Title: Protein SOC3, putative (PF3D7_1440600) in Plasmodium falciparum

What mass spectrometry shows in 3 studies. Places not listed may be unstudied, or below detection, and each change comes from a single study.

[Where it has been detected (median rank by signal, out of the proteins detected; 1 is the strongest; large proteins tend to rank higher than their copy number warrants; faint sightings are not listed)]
stage V gametocytes — no. 980 of 2300 (1 study)
cultured cells — no. 2400 of 4100 (1 study)
gametocytes — no. 2300 of 3500 (2 studies, 1300 to 3300)

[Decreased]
GD1 knockout vs wild type, day 3 — Plasmodium falciparum gametocytes in cultured human red blood cells — 1.9× (n=5)
GD1 knockout vs wild type, day 5 — Plasmodium falciparum gametocytes in cultured human red blood cells — 2.2× (n=5)
DPL deletion vs wild type, day 6 — Plasmodium falciparum IGP2 gametocytes in cultured human red blood cells — 7.3× (n=4)
DPL deletion vs wild type, day 9 — Plasmodium falciparum IGP2 gametocytes in cultured human red blood cells — 7.6× (n=4)
DPL deletion vs wild type, day 12 — Plasmodium falciparum IGP2 gametocytes in cultured human red blood cells — 11× (n=4)